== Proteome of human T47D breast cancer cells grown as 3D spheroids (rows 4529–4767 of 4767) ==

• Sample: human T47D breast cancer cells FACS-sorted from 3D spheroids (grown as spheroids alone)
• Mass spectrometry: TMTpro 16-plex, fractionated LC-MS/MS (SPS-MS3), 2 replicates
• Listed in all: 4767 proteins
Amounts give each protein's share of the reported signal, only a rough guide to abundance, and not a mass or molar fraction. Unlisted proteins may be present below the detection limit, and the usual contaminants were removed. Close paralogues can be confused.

Beta-1,3-galactosyltransferase 5 (B3GALT5): 4.1 ppm; U6 snRNA (guanine-N(2))-methyltransferase THUMPD2 (THUMPD2): 4 ppm; 4-hydroxyphenylpyruvate dioxygenase-like protein (HPDL): 4 ppm; Allograft inflammatory factor 1-like (AIF1L): 4 ppm; RNA-binding protein PNO1 (PNO1): 4 ppm; Rho GTPase-activating protein 45 (ARHGAP45): 4 ppm; Protein unc-119 homolog A (UNC119): 4 ppm; Serine/threonine-protein phosphatase 2B catalytic subunit gamma isoform (PPP3CC): 4 ppm; E3 ubiquitin-protein ligase UBR2 (UBR2): 4 ppm; DNA polymerase alpha subunit B (POLA2): 4 ppm; WD repeat-containing protein 76 (WDR76): 4 ppm; Zinc finger MYM-type protein 4 (ZMYM4): 4 ppm.
Adenylosuccinate synthetase isozyme 1 (ADSS1): 4 ppm; Tetratricopeptide repeat protein 27 (TTC27): 4 ppm; Ubiquitin carboxyl-terminal hydrolase 34 (USP34): 3.9 ppm; tRNA (uracil-5-)-methyltransferase homolog A (TRMT2A): 3.9 ppm; Origin recognition complex subunit 3 (ORC3): 3.9 ppm; Cell division cycle-associated protein 2 (CDCA2): 3.9 ppm; mRNA export factor GLE1 (GLE1): 3.9 ppm; Glucocorticoid-induced transcript 1 protein (GLCCI1): 3.9 ppm; Chronophin (PDXP): 3.9 ppm; Protein mono-ADP-ribosyltransferase PARP9 (PARP9): 3.9 ppm; NEDD8-conjugating enzyme UBE2F (UBE2F): 3.9 ppm; Nucleobindin-1 (NUCB1): 3.8 ppm.
Rho GTPase-activating protein 21 (ARHGAP21): 3.8 ppm; Amyloid beta A4 precursor protein-binding family B member 1-interacting protein (APBB1IP): 3.8 ppm; COMM domain-containing protein 10 (COMMD10): 3.8 ppm; Sister chromatid cohesion protein DCC1 (DSCC1): 3.8 ppm; Vacuolar fusion protein MON1 homolog B (MON1B): 3.8 ppm; Outer dense fiber protein 2 (ODF2): 3.8 ppm; Lysophosphatidylcholine acyltransferase 1 (LPCAT1): 3.8 ppm; Ribonuclease P protein subunit p40 (RPP40): 3.8 ppm; Mitochondrial import receptor subunit TOM40 homolog (TOMM40): 3.8 ppm; Mediator of RNA polymerase II transcription subunit 25 (MED25): 3.8 ppm; RNA guanine-N7 methyltransferase activating subunit (RAMAC): 3.8 ppm; Protein spire homolog 1 (SPIRE1): 3.8 ppm.
von Willebrand factor A domain-containing protein 8 (VWA8): 3.7 ppm; Dystroglycan 1 (DAG1): 3.7 ppm; Alanine--tRNA ligase, mitochondrial (AARS2): 3.7 ppm; Transmembrane prolyl 4-hydroxylase (P4HTM): 3.7 ppm; DNA-directed RNA polymerase III subunit RPC4 (POLR3D): 3.7 ppm; Trinucleotide repeat-containing gene 6A protein (TNRC6A): 3.7 ppm; Centromere-associated protein E (CENPE): 3.7 ppm; Disco-interacting protein 2 homolog C (DIP2C): 3.7 ppm; Putative monooxygenase p33MONOX (KIAA1191): 3.6 ppm; Transcription and mRNA export factor ENY2 (ENY2): 3.6 ppm; Long-chain fatty acid transport protein 1 (SLC27A1): 3.6 ppm; HLA class II histocompatibility antigen, DRB1 beta chain (HLA-DRB1): 3.6 ppm.
Transcription regulator protein BACH1 (BACH1): 3.6 ppm; Protein UXT (UXT): 3.6 ppm; R3H domain-containing protein 2 (R3HDM2): 3.6 ppm; Polynucleotide 5'-hydroxyl-kinase NOL9 (NOL9): 3.6 ppm; D-2-hydroxyglutarate dehydrogenase, mitochondrial (D2HGDH): 3.6 ppm; Transforming growth factor beta-1 proprotein (TGFB1): 3.6 ppm; Cell division cycle protein 20 homolog (CDC20): 3.6 ppm; Low density lipoprotein receptor adapter protein 1 (LDLRAP1): 3.5 ppm; Acylglycerol kinase, mitochondrial (AGK): 3.5 ppm; Peroxisomal targeting signal 1 receptor (PEX5): 3.5 ppm; Transforming growth factor-beta receptor-associated protein 1 (TGFBRAP1): 3.5 ppm; Progranulin (GRN): 3.5 ppm.
AP-5 complex subunit beta-1 (AP5B1): 3.5 ppm; Procollagen galactosyltransferase 2 (COLGALT2): 3.5 ppm; HAUS augmin-like complex subunit 1 (HAUS1): 3.5 ppm; Interleukin-1 receptor antagonist protein (IL1RN): 3.5 ppm; Trafficking protein particle complex subunit 10 (TRAPPC10): 3.5 ppm; Exocyst complex component 6B (EXOC6B): 3.4 ppm; Small ribosomal subunit protein uS5m (MRPS5): 3.4 ppm; Histone-lysine N-methyltransferase SETMAR (SETMAR): 3.4 ppm; Serine/threonine-protein phosphatase 6 regulatory subunit 1 (PPP6R1): 3.4 ppm; Endonuclease G, mitochondrial (ENDOG): 3.4 ppm; DNA damage-binding protein 2 (DDB2): 3.4 ppm; Zinc finger CCHC domain-containing protein 17 (ZCCHC17): 3.4 ppm.
Molybdenum cofactor sulfurase (MOCOS): 3.4 ppm; F-box only protein 30 (FBXO30): 3.4 ppm; FHF complex subunit HOOK-interacting protein 1B (FHIP1B): 3.4 ppm; DNA excision repair protein ERCC-5 (ERCC5): 3.3 ppm; Proline and serine-rich protein 2 (PROSER2): 3.3 ppm; Protein FAM32A (FAM32A): 3.3 ppm; DNA replication complex GINS protein PSF1 (GINS1): 3.3 ppm; Integrin beta-5 (ITGB5): 3.3 ppm; Cell cycle checkpoint control protein RAD9A (RAD9A): 3.3 ppm; TBC1 domain family member 20 (TBC1D20): 3.3 ppm; Thiamine-triphosphatase (THTPA): 3.3 ppm; Protein WWC2 (WWC2): 3.3 ppm.
WD repeat-containing protein 46 (WDR46): 3.3 ppm; RNA-binding protein 4B (RBM4B): 3.3 ppm; Methionine synthase reductase (MTRR): 3.3 ppm; Enhancer of polycomb homolog 1 (EPC1): 3.3 ppm; Solute carrier family 35 member E1 (SLC35E1): 3.3 ppm; Peroxisomal acyl-coenzyme A oxidase 3 (ACOX3): 3.2 ppm; Nucleotide triphosphate diphosphatase NUDT15 (NUDT15): 3.2 ppm; Neurogenic locus notch homolog protein 1 (NOTCH1): 3.2 ppm; 40-kDa huntingtin-associated protein (F8A1): 3.1 ppm; MTOR-associated protein MEAK7 (MEAK7): 3.1 ppm; NAD-dependent protein deacylase sirtuin-5, mitochondrial (SIRT5): 3.1 ppm; Acyl-CoA dehydrogenase family member 10 (ACAD10): 3.1 ppm.
Ras-related protein Rab-27A (RAB27A): 3.1 ppm; Nuclear factor of activated T-cells, cytoplasmic 2 (NFATC2): 3.1 ppm; Homer protein homolog 2 (HOMER2): 3.1 ppm; TBC1 domain family member 8B (TBC1D8B): 3.1 ppm; TSC22 domain family protein 1 (TSC22D1): 3.1 ppm; SH2 domain-containing adapter protein B (SHB): 3 ppm; Serine/threonine-protein phosphatase 6 regulatory subunit 2 (PPP6R2): 3 ppm; Complex I intermediate-associated protein 30, mitochondrial (NDUFAF1): 3 ppm; CMP-N-acetylneuraminate-beta-galactosamide-alpha-2,3-sialyltransferase 1 (ST3GAL1): 3 ppm; Zinc finger X-chromosomal protein (ZFX): 3 ppm; Squalene synthase (FDFT1): 3 ppm; Valine--tRNA ligase, mitochondrial (VARS2): 3 ppm.
Zinc finger protein 24 (ZNF24): 3 ppm; Target of rapamycin complex subunit LST8 (MLST8): 2.9 ppm; Phosphofurin acidic cluster sorting protein 2 (PACS2): 2.9 ppm; Angiomotin-like protein 1 (AMOTL1): 2.9 ppm; Neurobeachin-like protein 1 (NBEAL1): 2.9 ppm; Threonylcarbamoyladenosine tRNA methylthiotransferase (CDKAL1): 2.9 ppm; Sedoheptulokinase (SHPK): 2.9 ppm; RAF proto-oncogene serine/threonine-protein kinase (RAF1): 2.9 ppm; Peptidyl-prolyl cis-trans isomerase FKBP7 (FKBP7): 2.8 ppm; HEAT repeat-containing protein 3 (HEATR3): 2.8 ppm; Serine/threonine-protein kinase RIO1 (RIOK1): 2.8 ppm; Protein arginine methyltransferase NDUFAF7, mitochondrial (NDUFAF7): 2.8 ppm.
Ganglioside-induced differentiation-associated protein 2 (GDAP2): 2.8 ppm; Transforming growth factor beta-2 proprotein (TGFB2): 2.8 ppm; Tubulin polymerization-promoting protein family member 3 (TPPP3): 2.8 ppm; Suppressor of tumorigenicity 14 protein (ST14): 2.8 ppm; Deoxyhypusine hydroxylase (DOHH): 2.8 ppm; Dihydroorotate dehydrogenase (quinone), mitochondrial (DHODH): 2.8 ppm, seen in 1 of 2; RNA-binding protein MEX3B (MEX3B): 2.7 ppm; Intraflagellar transport protein 74 homolog (IFT74): 2.7 ppm; General transcription factor IIH subunit 3 (GTF2H3): 2.7 ppm; Erythroid differentiation-related factor 1 (EDRF1): 2.7 ppm; Decapping and exoribonuclease protein (DXO): 2.6 ppm; Cleavage and polyadenylation specificity factor subunit 4 (CPSF4): 2.6 ppm.
Aftiphilin (AFTPH): 2.6 ppm; TGF-beta-activated kinase 1 and MAP3K7-binding protein 3 (TAB3): 2.6 ppm; Ran-binding protein 10 (RANBP10): 2.6 ppm; U5 small nuclear ribonucleoprotein TSSC4 (TSSC4): 2.6 ppm; AP-5 complex subunit zeta-1 (AP5Z1): 2.6 ppm; E3 ubiquitin-protein ligase RNF149 (RNF149): 2.6 ppm; WW domain-containing adapter protein with coiled-coil (WAC): 2.6 ppm; E3 ISG15--protein ligase HERC5 (HERC5): 2.6 ppm; tRNA (adenine(58)-N(1))-methyltransferase, mitochondrial (TRMT61B): 2.6 ppm; Condensin-2 complex subunit G2 (NCAPG2): 2.6 ppm; Histone-lysine N-methyltransferase NSD3 (NSD3): 2.5 ppm; Amyloid protein-binding protein 2 (APPBP2): 2.5 ppm.
TNF receptor-associated factor 5 (TRAF5): 2.5 ppm; Protein N-terminal asparagine amidohydrolase (NTAN1): 2.5 ppm; Fermitin family homolog 1 (FERMT1): 2.5 ppm; WD and tetratricopeptide repeats protein 1 (WDTC1): 2.5 ppm; Splicing factor 3B subunit 5 (SF3B5): 2.5 ppm; DNA-directed RNA polymerase II subunit RPB9 (POLR2I): 2.4 ppm; Renin receptor (ATP6AP2): 2.4 ppm; GPN-loop GTPase 1 (GPN1): 2.4 ppm; Cadherin-2 (CDH2): 2.4 ppm; Dual specificity protein phosphatase 4 (DUSP4): 2.4 ppm; Alpha-1,6-mannosyl-glycoprotein 2-beta-N-acetylglucosaminyltransferase (MGAT2): 2.4 ppm; Nucleotidyltransferase MB21D2 (MB21D2): 2.4 ppm.
Vacuolar protein sorting-associated protein 41 homolog (VPS41): 2.4 ppm; Alpha-N-acetylgalactosaminide alpha-2,6-sialyltransferase 2 (ST6GALNAC2): 2.4 ppm; U3 small nucleolar ribonucleoprotein protein IMP4 (IMP4): 2.4 ppm; NADH dehydrogenase [ubiquinone] iron-sulfur protein 5 (NDUFS5): 2.4 ppm; Homeobox protein SIX5 (SIX5): 2.3 ppm; Threonine aspartase 1 (TASP1): 2.3 ppm; Chromodomain-helicase-DNA-binding protein 6 (CHD6): 2.3 ppm; HEAT repeat-containing protein 5B (HEATR5B): 2.3 ppm; Voltage-dependent calcium channel gamma-6 subunit (CACNG6): 2.3 ppm; tRNA (32-2'-O)-methyltransferase regulator THADA (THADA): 2.3 ppm; Tetratricopeptide repeat protein 28 (TTC28): 2.3 ppm; Meiotic nuclear division protein 1 homolog (MND1): 2.3 ppm.
Ubiquitin-like protein 7 (UBL7): 2.3 ppm; LIM domain kinase 1 (LIMK1): 2.3 ppm; Pentatricopeptide repeat-containing protein 2, mitochondrial (PTCD2): 2.3 ppm; ATP-binding cassette sub-family B member 6 (ABCB6): 2.3 ppm; Leucine zipper putative tumor suppressor 2 (LZTS2): 2.3 ppm; E3 ubiquitin-protein ligase MYCBP2 (MYCBP2): 2.3 ppm; Calmodulin-regulated spectrin-associated protein 1 (CAMSAP1): 2.3 ppm; Methyltransferase HEMK2 (HEMK2): 2.2 ppm; Zinc finger protein 330 (ZNF330): 2.2 ppm; Retinol dehydrogenase 14 (RDH14): 2.2 ppm; Serine protease FAM111A (FAM111A): 2.2 ppm; Endonuclease domain-containing 1 protein (ENDOD1): 2.2 ppm.
Protein adenylyltransferase SelO, mitochondrial (SELENOO): 2.2 ppm; DNA-directed RNA polymerases I and III subunit RPAC2 (POLR1D): 2.2 ppm; MOB kinase activator 3A (MOB3A): 2.2 ppm; Ribosome production factor 1 (RPF1): 2.2 ppm; ER membrane protein complex subunit 1 (EMC1): 2.1 ppm; Terminal uridylyltransferase 4 (TUT4): 2.1 ppm; E3 SUMO-protein ligase ZBED1 (ZBED1): 2.1 ppm; M-phase phosphoprotein 6 (MPHOSPH6): 2.1 ppm; Protein phosphatase Slingshot homolog 1 (SSH1): 2.1 ppm; Zinc finger and BTB domain-containing protein 10 (ZBTB10): 2.1 ppm; Endothelial protein C receptor (PROCR): 2.1 ppm; ATP-dependent zinc metalloprotease YME1L1 (YME1L1): 2 ppm, seen in 1 of 2.
SNARE-associated protein Snapin (SNAPIN): 2 ppm; CBP80/20-dependent translation initiation factor (CTIF): 2 ppm; Pyroglutamyl-peptidase 1 (PGPEP1): 2 ppm; Small ribosomal subunit protein bS21m (MRPS21): 2 ppm; Caspase activity and apoptosis inhibitor 1 (CAAP1): 1.9 ppm; tRNA (cytosine(72)-C(5))-methyltransferase NSUN6 (NSUN6): 1.9 ppm; PAT complex subunit CCDC47 (CCDC47): 1.9 ppm; ATP-dependent RNA helicase SUPV3L1, mitochondrial (SUPV3L1): 1.9 ppm; Long-chain fatty acid transport protein 4 (SLC27A4): 1.9 ppm; MAP7 domain-containing protein 3 (MAP7D3): 1.8 ppm; Arf-GAP domain and FG repeat-containing protein 2 (AGFG2): 1.8 ppm; ASNSD1 upstream open reading frame protein (ASDURF): 1.8 ppm.
M-phase phosphoprotein 8 (MPHOSPH8): 1.8 ppm; Centromere protein L (CENPL): 1.8 ppm; Centrosomal protein 43 (CEP43): 1.8 ppm; Dystrobrevin alpha (DTNA): 1.8 ppm; Transmembrane protein 205 (TMEM205): 1.7 ppm; Ribosomal RNA processing protein 1 homolog B (RRP1B): 1.7 ppm; Syntaxin-10 (STX10): 1.6 ppm; Bromodomain-containing protein 9 (BRD9): 1.6 ppm; Transcriptional coactivator YAP1 (YAP1): 1.6 ppm; AP-4 complex subunit epsilon-1 (AP4E1): 1.6 ppm; NAD kinase (NADK): 1.6 ppm; YEATS domain-containing protein 2 (YEATS2): 1.6 ppm.
RNA exonuclease 4 (REXO4): 1.6 ppm; Breast cancer metastasis-suppressor 1 (BRMS1): 1.6 ppm; Metaxin-2 (MTX2): 1.6 ppm; Beta-1-syntrophin (SNTB1): 1.5 ppm; UBX domain-containing protein 2A (UBXN2A): 1.5 ppm; Sodium bicarbonate cotransporter 3 (SLC4A7): 1.5 ppm; Myeloid leukemia factor 2 (MLF2): 1.5 ppm; Katanin p60 ATPase-containing subunit A-like 1 (KATNAL1): 1.4 ppm; Podocalyxin (PODXL): 1.4 ppm; Chromodomain-helicase-DNA-binding protein 8 (CHD8): 1.4 ppm; U3 small nucleolar RNA-associated protein 15 homolog (UTP15): 1.4 ppm; Transcription termination factor 3, mitochondrial (MTERF3): 1.4 ppm.
Ribosyldihydronicotinamide dehydrogenase [quinone] (NQO2): 1.4 ppm; Inositol hexakisphosphate kinase 1 (IP6K1): 1.3 ppm; Glycogen phosphorylase, muscle form (PYGM): 1.2 ppm; Charged multivesicular body protein 6 (CHMP6): 1.2 ppm; ATM interactor (ATMIN): 1.2 ppm; Protein YIPF5 (YIPF5): 1.2 ppm; FERM, ARHGEF and pleckstrin domain-containing protein 2 (FARP2): 1.1 ppm; Ankyrin repeat and SOCS box protein 1 (ASB1): 1.1 ppm; Extracellular matrix protein 1 (ECM1): 1 ppm, seen in 1 of 2; Vesicle transport protein SFT2C (SFT2D3): 0.9 ppm; Monocarboxylate transporter 4 (SLC16A3): 0.72 ppm.